Arabidopsis thaliana CHR23 – Probable ATP-dependent DNA helicase CHR23

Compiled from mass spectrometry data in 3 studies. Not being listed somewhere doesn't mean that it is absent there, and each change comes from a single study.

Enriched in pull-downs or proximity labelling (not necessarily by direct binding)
* anti-GFP pull-downs from three-week-old Arabidopsis thaliana plants; SWP73B-YFP pull-down vs YFP-only control: 7.9x (n=6)
* anti-GFP pull-downs from three-week-old Arabidopsis thaliana plants; BSH-YFP pull-down vs YFP-only control: 1800x (n=4)
* biotin-labelled streptavidin pull-downs from transgenic Arabidopsis thaliana seedlings expressing nuclear TurboID-YFP; histone H2B-TurboID pull-down vs nuclear TurboID-YFP control: 4.9x (n=3)
* GFP-trap pull-downs from nuclei of Arabidopsis thaliana shoot tissue; AP1 pull-down vs YFP alone: 7x (n=3)
* GFP-trap pull-downs from nuclei of Arabidopsis thaliana shoot tissue; CHR4 pull-down vs YFP alone: quantified only in CHR4 bait (n=3)